# Mus musculus Tkfc (Triokinase/FMN cyclase) (entries 1 to 158 of 317)

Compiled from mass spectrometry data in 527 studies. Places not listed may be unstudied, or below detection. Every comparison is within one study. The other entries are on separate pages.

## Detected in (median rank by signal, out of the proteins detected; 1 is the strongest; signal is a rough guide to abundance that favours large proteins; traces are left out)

round spermatids | #47 of 6100 (2 studies, 40 to 54)
testis | #89 of 5200 (9 studies, middle half 84 to 130)
liver | #88 of 4500 (97 studies, middle half 68 to 120)
primary hepatocytes | #98 of 4900 (2 studies, 69 to 130)
sperm | #97 of 4200 (3 studies, 64 to 150)
intestinal organoids | #120 of 4600 (3 studies, 41 to 370)
hepatocytes | #140 of 3900 (5 studies, 95 to 790)
kidney tubules | #180 of 6100 (2 studies, 140 to 230)
kidney | #200 of 5100 (27 studies, middle half 170 to 280)
kidney cortex | #150 of 1700 (2 studies, 140 to 150)
small intestine | #300 of 5200 (3 studies, 22 to 830)
kidney (Mus musculus with Mouse kidney parvovirus) | #220 of 2100 (1 study)
intestine | #390 of 6000 (4 studies, 49 to 680)
glomeruli | #610 of 9700 (1 study)
jejunum | #440 of 4500 (4 studies, 170 to 1000)
small intestine epithelium | #450 of 4200 (2 studies, 260 to 640)
intestinal villus | #240 of 1000 (1 study)
glomerulus | #490 of 4200 (5 studies, 290 to 1200)
abscess interface (Mus musculus with Staphylococcus aureus) | #380 of 2200 (1 study)
lung fibroblasts | #680 of 7100 (1 study)
kidney abscess (Mus musculus with Staphylococcus aureus) | #470 of 2100 (1 study)
kidney glomerulus | #1100 of 8800 (1 study)
ileum | #480 of 1600 (3 studies, 240 to 720)
blood plasma (Mus musculus with Candida albicans) | #260 of 450 (1 study)
spermatocytes | #1100 of 7000 (1 study)
lens | #780 of 3100 (2 studies, 740 to 810)
muscle stem cells | #1200 of 6900 (1 study)
reprogrammed hepatocytes | #880 of 3800 (1 study)
Paneth cells | #980 of 4600 (1 study)
pancreatic islets | #1100 of 5900 (5 studies, 480 to 2800)
urine | #550 of 1300 (2 studies, 360 to 740)
nucleus pulposus | #1000 of 4300 (1 study)
lens fiber cells | #750 of 2300 (1 study)
podocytes | #1200 of 5500 (2 studies, 460 to 1800)
MH22a cells | #1200 of 6300 (1 study)
Paneth cells (Mus musculus with Salmonella enterica) | #1100 of 4600 (1 study)
AML12 cells | #1000 of 4100 (3 studies, 840 to 1300)
cortical astrocytes | #1400 of 6500 (1 study)
adipose tissue | #1400 of 6500 (1 study)
skin fibroblasts | #1300 of 5400 (1 study)
spermatogonia | #1600 of 7300 (1 study)
cecum | #1200 of 4200 (1 study)
ileum (Mus musculus with Schistosoma mansoni) | #630 of 1100 (1 study)
iKras PDAC cells | #1400 of 5100 (1 study)
reticulocytes | #890 of 2000 (1 study)
proximal colon | #1600 of 5900 (1 study)
quadriceps muscle | #1400 of 4400 (2 studies, 600 to 2200)
NSC-34 cells | #1700 of 6300 (1 study)
visceral adipose tissue | #1700 of 6300 (2 studies)
liver sinusoidal endothelial cells | #1700 of 6500 (1 study)
midbrain | #1500 of 5100 (1 study)
subcutaneous adipose tissue | #1700 of 6200 (2 studies, 1600 to 1800)
pancreatic epithelial cells | #1600 of 5400 (1 study)
KPK cells | #1400 of 3700 (1 study)
LLC cells | #1700 of 5500 (1 study)
hippocampal neurons | #2000 of 7300 (2 studies)
NIH-3T3 cells | #1700 of 4900 (7 studies, 360 to 3000)
spinal cord stem cell cultures | #1700 of 4900 (1 study)
tenocytes | #1900 of 6200 (1 study)
pancreas | #2100 of 7400 (2 studies, 2000 to 2300)
blood myeloid cells | #1900 of 6000 (1 study)
pluripotent stem cells | #2100 of 7000 (1 study)
MIN6 cells | #1900 of 5600 (2 studies, 1700 to 2100)
cortex | #2100 of 6700 (1 study)
intestinal crypts | #1600 of 3800 (2 studies, 1500 to 1600)
gonadal adipose tissue | #2100 of 6400 (1 study)
epididymal white adipose tissue | #1900 of 5500 (4 studies, 1100 to 3500)
distal colon | #2000 of 6000 (1 study)
cortical GFP-negative cells | #1800 of 4700 (1 study)
N9 microglia | #2100 of 6300 (1 study)
lacrimal gland | #1000 of 1500 (1 study)
cardiac endothelial cells | #1200 of 2100 (1 study)
calvarial osteoblasts | #1800 of 4800 (1 study)
anterior presomitic mesoderm | #2400 of 7500 (1 study)
embryo head | #2300 of 7400 (1 study)
spinal cord neural stem cells | #2100 of 5400 (1 study)
somites | #2400 of 7500 (1 study)
prefrontal cortex | #2100 of 5600 (4 studies, 2000 to 2600)
cortical thymic epithelial cells | #1600 of 2900 (1 study)
neocortex | #2100 of 5100 (1 study)
cultured hippocampal neurons | #1900 of 4400 (1 study)
cortico-hippocampal neurons | #1800 of 3800 (1 study)
immortalized bone marrow-derived macrophages | #2000 of 4800 (2 studies, 1700 to 2300)
embryonic cerebral cortex | #2300 of 6200 (2 studies, 2000 to 2600)
CGR8 cells | #2300 of 6000 (1 study)
thalamus | #2800 of 8800 (1 study)
3T3-L1 adipocytes | #1600 of 3000 (1 study)
LM3 cells | #2300 of 5800 (1 study)
neural retina | #2400 of 6200 (2 studies, 2200 to 2500)
small cell lung cancer cells | #2300 of 5700 (1 study)
blood progenitor cells | #2800 of 8300 (1 study)
immortalized macrophages | #1300 of 1900 (1 study)
lung neutrophils | #1900 of 4000 (2 studies, 1900 to 2000)
subcutaneous white adipose tissue | #2400 of 6100 (3 studies, 2300 to 3100)
pericytes | #2200 of 5000 (1 study)
fibroblasts | #2500 of 6400 (2 studies)
striatum | #2300 of 5400 (6 studies, 1400 to 3700)
posterior presomitic mesoderm | #2700 of 7400 (1 study)
oocytes | #2200 of 4800 (2 studies, 2100 to 2300)
astrocytes | #2600 of 6800 (2 studies, 1500 to 3800)
right atrium | #2400 of 5500 (2 studies, 2000 to 2700)
neural stem cells | #2600 of 6500 (2 studies, 2400 to 2800)
T cells | #2700 of 6800 (2 studies, 1600 to 3700)
left ventricle | #2300 of 4800 (5 studies, 1700 to 3300)
muscle-tendon junction | #1900 of 3400 (1 study)
naive CD4+ T cells | #2100 of 4200 (2 studies, 1700 to 2600)
mast cells | #2700 of 6600 (1 study)
late 2-cell embryo | #2400 of 5200 (2 studies, 2200 to 2600)
embryonic fibroblasts | #2700 of 6400 (14 studies, middle half 2200 to 3300)
left atrium | #2400 of 5300 (2 studies, 2000 to 2800)
cytotoxic T cells | #2700 of 6600 (5 studies, 2500 to 3000)
lymph node T cells | #2800 of 7000 (1 study)
AML cells | #2500 of 5600 (1 study)
cerebral cortex | #2700 of 6600 (9 studies, middle half 2700 to 3000)
gastrocnemius muscle | #2200 of 4300 (2 studies, 2100 to 2400)
soleus muscle | #2400 of 5000 (3 studies, 460 to 3200)
large intestine | #2900 of 7300 (1 study)
inhibitory forebrain neurons | #2100 of 3800 (1 study)
primary neurons | #3200 of 9200 (1 study)
bEnd.3 cells | #2500 of 5300 (2 studies, 2300 to 2700)
spinal cord macrophages | #3100 of 8400 (1 study)
bone marrow neutrophils | #2200 of 4000 (3 studies, 1400 to 2400)
Th2 cells | #2900 of 7200 (2 studies, 2500 to 3300)
mammary tumor cells | #1800 of 2700 (1 study)
pancreatic cancer cells | #2900 of 7100 (1 study)
nucleus accumbens | #2500 of 5400 (1 study)
Hepa 1-6 cells | #3100 of 7800 (1 study)
activated splenocytes | #2500 of 5000 (1 study)
B cells | #3000 of 7200 (2 studies, 1300 to 4600)
brain | #2700 of 5900 (29 studies, middle half 2300 to 3100)
late 1-cell embryo | #2600 of 5200 (2 studies, 2400 to 2700)
embryonic stem cells | #2600 of 5300 (20 studies, middle half 1800 to 2800)
spleen | #3200 of 8200 (6 studies, 1800 to 4200)
B16-F10 cells | #3100 of 7400 (1 study)
retina | #2600 of 5400 (6 studies, 1200 to 4000)
IMG microglial cells | #3100 of 7700 (2 studies, 2900 to 3300)
primary myoblasts | #2800 of 6000 (1 study)
sciatic nerve | #2900 of 6400 (5 studies, 1400 to 3500)
cardiomyocytes | #2800 of 5800 (2 studies, 2200 to 3300)
fetal liver HSPCs | #2100 of 3300 (1 study)
gastric epithelial cells | #2400 of 4400 (1 study)
corpus callosum | #2600 of 5100 (2 studies, 2300 to 3000)
thymus | #3300 of 7900 (2 studies, 3000 to 3500)
cortical neurons | #2900 of 6000 (5 studies, 2500 to 3500)
hippocampus | #2700 of 5200 (17 studies, middle half 2400 to 2900)
right ventricle | #2600 of 5000 (2 studies, 2100 to 3100)
brainstem | #2100 of 3300 (1 study)
MII oocytes | #2700 of 5200 (2 studies, 2500 to 2900)
CD8+ T cells | #3100 of 6800 (10 studies, middle half 2600 to 3700)
brown adipose tissue | #2700 of 5300 (6 studies, 1400 to 4000)
heart left ventricle | #2700 of 5000 (3 studies, 1900 to 2700)
skeletal muscle | #2300 of 3800 (5 studies, 1800 to 3400)
diaphragm | #3000 of 6100 (1 study)
retinal progenitor cells | #2600 of 4700 (1 study)
cultured microglia | #3200 of 7000 (1 study)
kidney medullary cells | #2500 of 4200 (1 study)
hepatoma cells | #3600 of 8600 (1 study)
mixed forebrain culture | #2200 of 3300 (1 study)